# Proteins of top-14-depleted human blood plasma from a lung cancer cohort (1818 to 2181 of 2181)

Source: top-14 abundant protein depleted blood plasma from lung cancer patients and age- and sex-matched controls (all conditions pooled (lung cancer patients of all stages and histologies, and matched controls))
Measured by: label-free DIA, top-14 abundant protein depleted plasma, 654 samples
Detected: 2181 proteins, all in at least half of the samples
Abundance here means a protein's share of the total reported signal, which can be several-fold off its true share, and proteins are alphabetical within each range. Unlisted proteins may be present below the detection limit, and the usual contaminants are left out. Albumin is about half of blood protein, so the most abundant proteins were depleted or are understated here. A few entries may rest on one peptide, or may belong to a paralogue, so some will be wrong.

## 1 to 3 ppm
APP Amyloid-beta precursor protein
ARSA Arylsulfatase A
ATP6AP1 V-type proton ATPase subunit S1
CPA4 Carboxypeptidase A4
DCBLD2 Discoidin, CUB and LCCL domain-containing protein 2
FCAMR High affinity immunoglobulin alpha and immunoglobulin mu Fc receptor
GLDN Gliomedin
GRIPAP1 GRIP1-associated protein 1
H4C1 Histone H4
HAGH Hydroxyacylglutathione hydrolase, mitochondrial
IGLC7 Immunoglobulin lambda constant 7
IGLV4-69 Immunoglobulin lambda variable 4-69
KCNAB2 Voltage-gated potassium channel subunit beta-2
KITLG Kit ligand
LMNB2 Lamin-B2
MSH4 MutS protein homolog 4
MYRF Myelin regulatory factor
PCMT1 Protein-L-isoaspartate(D-aspartate) O-methyltransferase
RANBP1 Ran-specific GTPase-activating protein
SDK1 Protein sidekick-1
SLC6A11 Sodium- and chloride-dependent GABA transporter 3
SPON1 Spondin-1
TRIP10 Cdc42-interacting protein 4
UBA1 Ubiquitin-like modifier-activating enzyme 1

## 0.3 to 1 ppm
ABCA5 Cholesterol transporter ABCA5
ABCC4 ATP-binding cassette sub-family C member 4
ACO1 Cytoplasmic aconitate hydratase
ACTN4 Alpha-actinin-4
ACTR1B Beta-centractin
ACTR3 Actin-related protein 3
ADA Adenosine deaminase
ADAM15 Disintegrin and metalloproteinase domain-containing protein 15
ADAMDEC1 ADAM DEC1
ADGRA3 Adhesion G protein-coupled receptor A3
ADH4 All-trans-retinol dehydrogenase [NAD(+)] ADH4
ANXA5 Annexin A5
APLP1 Amyloid beta precursor like protein 1
ARHGAP1 Rho GTPase-activating protein 1
ARHGAP26 Rho GTPase-activating protein 26
ASAH2 Neutral ceramidase
ATIC Bifunctional purine biosynthesis protein ATIC
ATP1B1 Sodium/potassium-transporting ATPase subunit beta-1
BOLA2 BolA-like protein 2
BPHL Serine hydrolase BPHL
C5orf34 Uncharacterized protein C5orf34
CALU Calumenin
CAP1 Adenylyl cyclase-associated protein 1
CAPNS1 Calpain small subunit 1
CAPZA1 F-actin-capping protein subunit alpha-1
CBR1 Carbonyl reductase [NADPH] 1
CCDC144NL Putative coiled-coil domain-containing protein 144 N-terminal-like
CCN3 CCN family member 3
CD177 CD177 antigen
CD209 CD209 antigen
CD33 Myeloid cell surface antigen CD33
CDH19 Cadherin-19
CELSR1 Cadherin EGF LAG seven-pass G-type receptor 1
CEMIP2 Cell surface hyaluronidase CEMIP2
CHST12 Carbohydrate sulfotransferase 12
CMPK1 UMP-CMP kinase
CNTN6 Contactin-6
COL12A1 Collagen alpha-1(XII) chain
CORO1A Coronin-1A
CPB1 Carboxypeptidase B
CTCFL Transcriptional repressor CTCFL
CTHRC1 Collagen triple helix repeat-containing protein 1
CUL9 Cullin-9
CYB5R3 NADH-cytochrome b5 reductase 3
CYRIB CYFIP-related Rac1 interactor B
CZIB CXXC motif containing zinc binding protein
DDX46 Probable ATP-dependent RNA helicase DDX46
DNAH10 Dynein axonemal heavy chain 10
DOCK10 Dedicator of cytokinesis protein 10
DPP3 Dipeptidyl peptidase 3
DPYD Dihydropyrimidine dehydrogenase [NADP(+)]
ECM2 Extracellular matrix protein 2
ENO2 Gamma-enolase
EPB41L5 Band 4.1-like protein 5
EPHA5 Ephrin type-A receptor 5
EPHA7 Ephrin type-A receptor 7
EPHB1 Ephrin type-B receptor 1
EPHB2 Ephrin type-B receptor 2
FABP6 Gastrotropin
FAM89A Protein FAM89A
FAT1 Protocadherin Fat 1
FAT3 Protocadherin Fat 3
FBLN7 Fibulin-7
FCHSD2 F-BAR and double SH3 domains protein 2
FDPS Farnesyl pyrophosphate synthase
FGL2 Fibroleukin
FH Fumarate hydratase, mitochondrial
FMOD Fibromodulin
FOXG1 Forkhead box protein G1
GBA1 Lysosomal acid glucosylceramidase
GMFG Glia maturation factor gamma
GNB1 Guanine nucleotide-binding protein G(I)/G(S)/G(T) subunit beta-1
GNPDA2 Glucosamine-6-phosphate deaminase 2
GPC1 Glypican-1
GPR173 Probable G-protein coupled receptor 173
GRB2 Growth factor receptor-bound protein 2
GSTM3 Glutathione S-transferase Mu 3
GULP1 PTB domain-containing engulfment adapter protein 1
GXYLT1 Glucoside xylosyltransferase 1
H2BC12/H2BC12L/H2BC5/… Histone H2B type 1-K
HEPH Hephaestin
HK3 Hexokinase-3
HKDC1 Hexokinase HKDC1
HMBS Porphobilinogen deaminase
HSPB1 Heat shock protein beta-1
HTT Huntingtin
IGHV3-21 Immunoglobulin heavy variable 3-21
IGHV3-35 Probable non-functional immunoglobulin heavy variable 3-35
IGLV3-10 Immunoglobulin lambda variable 3-10
IGLV3-27 Immunoglobulin lambda variable 3-27
IGLV7-46 Immunoglobulin lambda variable 7-46
IL1R1 Interleukin-1 receptor type 1
INTU Protein inturned
KLHDC7A Kelch domain-containing protein 7A
KLK6 Kallikrein-6
KNTC1 Kinetochore-associated protein 1
KRBOX4 KRAB domain-containing protein 4
KREMEN1 Kremen protein 1
LDAH Lipid droplet-associated hydrolase
LILRA5 Leukocyte immunoglobulin-like receptor subfamily A member 5
LILRA6 Leukocyte immunoglobulin-like receptor subfamily A member 6
LIN9 Protein lin-9 homolog
LPL Lipoprotein lipase
LRRC4 Leucine-rich repeat-containing protein 4
LRRC4B Leucine-rich repeat-containing protein 4B
LRRN1 Leucine-rich repeat neuronal protein 1
LY6D Lymphocyte antigen 6D
MFAP5 Microfibrillar-associated protein 5
MFGE8 Lactadherin
MGAT1 Alpha-1,3-mannosyl-glycoprotein 2-beta-N-acetylglucosaminyltransferase
MGAT2 Alpha-1,6-mannosyl-glycoprotein 2-beta-N-acetylglucosaminyltransferase
MGST1 Microsomal glutathione S-transferase 1
MIA3 Transport and Golgi organization protein 1 homolog
MKI67 Proliferation marker protein Ki-67
MRPS21 Small ribosomal subunit protein bS21m
MSTN Growth/differentiation factor 8
MT1E Metallothionein-1E
MYH7 Myosin-7
MYL1 Myosin light chain 1/3, skeletal muscle isoform
NAPA Alpha-soluble NSF attachment protein
NDST1 Bifunctional heparan sulfate N-deacetylase/N-sulfotransferase 1
NDUFB5 NADH dehydrogenase [ubiquinone] 1 beta subcomplex subunit 5, mitochondrial
NECTIN2 Nectin-2
NOA1 Nitric oxide-associated protein 1
NT5DC2 5'-nucleotidase domain-containing protein 2
NT5E 5'-nucleotidase
NUCB1 Nucleobindin-1
NUP37 Nucleoporin Nup37
OTC Ornithine transcarbamylase, mitochondrial
OTUB1 Ubiquitin thioesterase OTUB1
OXNAD1 Oxidoreductase NAD-binding domain-containing protein 1
PAK6 Serine/threonine-protein kinase PAK 6
PAMR1 Inactive serine protease PAMR1
PGLS 6-phosphogluconolactonase
PLA2G1B Phospholipase A2
PLBD2 Putative phospholipase B-like 2
PLD1 Phospholipase D1
PLGLB1 Plasminogen-like protein B
PNLIP Pancreatic triacylglycerol lipase
PPIL4 Peptidyl-prolyl cis-trans isomerase-like 4
PPP1R7 Protein phosphatase 1 regulatory subunit 7
PRSS8 Prostasin
PRTN3 Myeloblastin
PSAT1 Phosphoserine aminotransferase
PSMD10 26S proteasome non-ATPase regulatory subunit 10
PXDN Peroxidasin homolog
PYCR2 Pyrroline-5-carboxylate reductase 2
QDPR Dihydropteridine reductase
RAD23B UV excision repair protein RAD23 homolog B
RHOA Transforming protein RhoA
RIMS1 Regulating synaptic membrane exocytosis protein 1
RNASE6 Ribonuclease K6
RPIA Ribose-5-phosphate isomerase
RYK Tyrosine-protein kinase RYK
SACM1L Phosphatidylinositol-3-phosphatase SAC1
SCGB3A1 Secretoglobin family 3A member 1
SCRG1 Scrapie-responsive protein 1
SDCBP Syntenin-1
SDF4 45 kDa calcium-binding protein
SEMA3G Semaphorin-3G
SEMA4D Semaphorin-4D
SERPINA9 Serpin A9
SERPINE1 Plasminogen activator inhibitor 1
SEZ6L Seizure 6-like protein
SEZ6L2 Seizure 6-like protein 2
SGO2 Shugoshin 2
SLAMF7 SLAM family member 7
SLC25A48 Solute carrier family 25 member 48
SLURP2 Secreted Ly-6/uPAR domain-containing protein 2
SMAD3 Mothers against decapentaplegic homolog 3
SNCA Alpha-synuclein
SORL1 Sortilin-related receptor
SRI Sorcin
STAU2 Double-stranded RNA-binding protein Staufen homolog 2
TAGLN Transgelin
TBCA Tubulin-specific chaperone A
TCTN3 Tectonic-3
TFCP2L1 Transcription factor CP2-like protein 1
THRAP3 Thyroid hormone receptor-associated protein 3
TLR3 Toll-like receptor 3
TNFRSF21 Tumor necrosis factor receptor superfamily member 21
TP53I3 Quinone oxidoreductase PIG3
TPP1 Tripeptidyl-peptidase 1
TPSB2/TPSAB1 Tryptase beta-2
TREM2 Triggering receptor expressed on myeloid cells 2
TRIM49/TRIM49C Tripartite motif-containing protein 49
TXNL1 Thioredoxin-like protein 1
TYMP Thymidine phosphorylase
UCHL3 Ubiquitin carboxyl-terminal hydrolase isozyme L3
UGGT1 UDP-glucose:glycoprotein glucosyltransferase 1
UNC45A Protein unc-45 homolog A
WDR47 WD repeat-containing protein 47
WFIKKN2 WAP, Kazal, immunoglobulin, Kunitz and NTR domain-containing protein 2
XIAP E3 ubiquitin-protein ligase XIAP
XPO1 Exportin-1
ZC3HAV1L Zinc finger CCCH-type antiviral protein 1-like
ZG16B Pancreatic adenocarcinoma up-regulated factor
ZNF184 Zinc finger protein 184
ZNF410 Zinc finger protein 410
ZNF638 Zinc finger protein 638
ZNF775 Zinc finger protein 775

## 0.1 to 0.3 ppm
ABLIM1 Actin-binding LIM protein 1
ACTR2 Actin-related protein 2
ADAMTS1 A disintegrin and metalloproteinase with thrombospondin motifs 1
ADAMTSL1 ADAMTS-like protein 1
AGR3 Anterior gradient protein 3
AKR1B1 Aldo-keto reductase family 1 member B1
APOBEC3D/APOBEC3B DNA dC->dU-editing enzyme APOBEC-3D
BAHCC1 BAH and coiled-coil domain-containing protein 1
BEST2 Bestrophin-2a
CAMK2B Calcium/calmodulin-dependent protein kinase type II subunit beta
CD53 Leukocyte surface antigen CD53
CD82 CD82 antigen
CDK5RAP3 CDK5 regulatory subunit-associated protein 3
CPHXL Cytoplasmic polyadenylated homeobox-like protein
CPNE3 Copine-3
CPPED1 Serine/threonine-protein phosphatase CPPED1
CUBN Cubilin
CUL5 Cullin-5
DCN Decorin
DCPS m7GpppX diphosphatase
DEFA4 Defensin alpha 4
DLG2 Disks large homolog 2
DMTF1 Cyclin-D-binding Myb-like transcription factor 1
DYNC2H1 Cytoplasmic dynein 2 heavy chain 1
ECE1 Endothelin-converting enzyme 1
EPS8L1 Epidermal growth factor receptor kinase substrate 8-like protein 1
ERBB3 Receptor tyrosine-protein kinase erbB-3
F11R Junctional adhesion molecule A
FGFR3 Fibroblast growth factor receptor 3
FGFR4 Fibroblast growth factor receptor 4
FMN1 Formin-1
FSTL3 Follistatin-related protein 3
GALNT10 Polypeptide N-acetylgalactosaminyltransferase 10
GASK1A Golgi-associated kinase 1A
GCA Grancalcin
GDF2 Growth/differentiation factor 2
GNPDA1 Glucosamine-6-phosphate deaminase 1
GSTA4 Glutathione S-transferase A4
GUCY1A2 Guanylate cyclase soluble subunit alpha-2
GYG1 Glycogenin-1
HEBP1 Heme-binding protein 1
HOXB8 Homeobox protein Hox-B8
IGHMBP2 DNA-binding protein SMUBP-2
IL27RA Interleukin-27 receptor subunit alpha
IMPA1 Inositol monophosphatase 1
JUP Junction plakoglobin
LAP3 Cytosol aminopeptidase
LRRC25 Leucine-rich repeat-containing protein 25
LSR Lipolysis-stimulated lipoprotein receptor
MAT2B Methionine adenosyltransferase 2 subunit beta
MELTF Melanotransferrin
MRPL23 Large ribosomal subunit protein uL23m
MYDGF Myeloid-derived growth factor
NAP1L1 Nucleosome assembly protein 1-like 1
OAS2 2'-5'-oligoadenylate synthase 2
OLFML2A Olfactomedin-like protein 2A
PCBD1 Pterin-4-alpha-carbinolamine dehydratase
PGM2 Phosphopentomutase
PIAS2 E3 SUMO-protein ligase PIAS2
PIAS3 E3 SUMO-protein ligase PIAS3
PITHD1 PITH domain-containing protein 1
PLPPR2 Phospholipid phosphatase-related protein type 2
PLPPR4 Phospholipid phosphatase-related protein type 4
PSMB10 Proteasome subunit beta type-10
PTGFRN Prostaglandin F2 receptor negative regulator
PTX3 Pentraxin-related protein PTX3
RAB11A/RAB11B Ras-related protein Rab-11A
RAB3GAP1 Rab3 GTPase-activating protein catalytic subunit
RALA/RALB Ras-related protein Ral-A
RGMA Repulsive guidance molecule A
SDK2 Protein sidekick-2
SH3RF1 E3 ubiquitin-protein ligase SH3RF1
SLC39A10 Zinc transporter ZIP10
SMPD1 Sphingomyelin phosphodiesterase
SNX25 Sorting nexin-25
SON Protein SON
SPATA17 Spermatogenesis-associated protein 17
TANGO2 Transport and Golgi organization protein 2 homolog
TBC1D31 TBC1 domain family member 31
TEK Angiopoietin-1 receptor
TOP2B DNA topoisomerase 2-beta
TSLP Thymic stromal lymphopoietin
UROD Uroporphyrinogen decarboxylase
USP24 Ubiquitin carboxyl-terminal hydrolase 24
ZNF675 Zinc finger protein 675
ZNF827 Zinc finger protein 827

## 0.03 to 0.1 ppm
AKR1A1 Aldo-keto reductase family 1 member A1
BBX HMG box transcription factor BBX
BPIFA1 BPI fold-containing family A member 1
CCDC13 Coiled-coil domain-containing protein 13
CCDC191 Coiled-coil domain-containing protein 191
CFAP20DC Protein CFAP20DC
DGKA Diacylglycerol kinase alpha
EIF3D Eukaryotic translation initiation factor 3 subunit D
HIVEP1 Zinc finger protein 40
HMCES Abasic site processing protein HMCES
IGHV3-13 Immunoglobulin heavy variable 3-13
MTAP S-methyl-5'-thioadenosine phosphorylase
PPP1CA Serine/threonine-protein phosphatase PP1-alpha catalytic subunit
PRKAR2A cAMP-dependent protein kinase type II-alpha regulatory subunit
PRKCA Protein kinase C alpha type
RHOBTB3 Rho-related BTB domain-containing protein 3
TRAV36DV7 T cell receptor alpha variable 36/delta variable 7
TRMT5 tRNA (guanine(37)-N(1))-methyltransferase
WLS Protein wntless homolog

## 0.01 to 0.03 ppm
FGD5 FYVE, RhoGEF and PH domain-containing protein 5
HEPHL1 Ferroxidase HEPHL1
MICALL1 MICAL-like protein 1
PDGFRA Platelet-derived growth factor receptor alpha
WASHC2A/WASHC2C WASH complex subunit 2A
ZFYVE16 Zinc finger FYVE domain-containing protein 16
ZNF91/ZNF141 Zinc finger protein 91

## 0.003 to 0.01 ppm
PDZD7 PDZ domain-containing protein 7

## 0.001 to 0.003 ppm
VRTN Vertnin

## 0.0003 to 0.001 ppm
CANT1 Soluble calcium-activated nucleotidase 1

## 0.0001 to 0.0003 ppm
ATF5 Cyclic AMP-dependent transcription factor ATF-5
LUZP1 Leucine zipper protein 1
MRPL47 Large ribosomal subunit protein uL29m
MYO9B Unconventional myosin-IXb
PSG5 Pregnancy-specific beta-1-glycoprotein 5
ZNF234 Zinc finger protein 234

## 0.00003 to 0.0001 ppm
ABITRAM Protein Abitram
ADGRA1 Adhesion G protein-coupled receptor A1
ADGRD1 Adhesion G-protein coupled receptor D1
ANKRD36BP1 Putative ankyrin repeat domain-containing protein 26-like 1
ARRB1 Beta-arrestin-1
CAPRIN2 Caprin-2
CEP164 Centrosomal protein of 164 kDa
CHRNA5 Neuronal acetylcholine receptor subunit alpha-5
DNAAF9 Dynein axonemal assembly factor 9
FGF12 Fibroblast growth factor 12
IGKV1D-8 Immunoglobulin kappa variable 1D-8
IQCB1 IQ calmodulin-binding motif-containing protein 1
NDUFAF3 NADH dehydrogenase [ubiquinone] 1 alpha subcomplex assembly factor 3
NTNG2 Netrin-G2
PRKG1 cGMP-dependent protein kinase 1
SEC11A Signal peptidase complex catalytic subunit SEC11A
SMARCD3 SWI/SNF-related matrix-associated actin-dependent regulator of chromatin subfamily D member 3
TRBV28 T cell receptor beta variable 28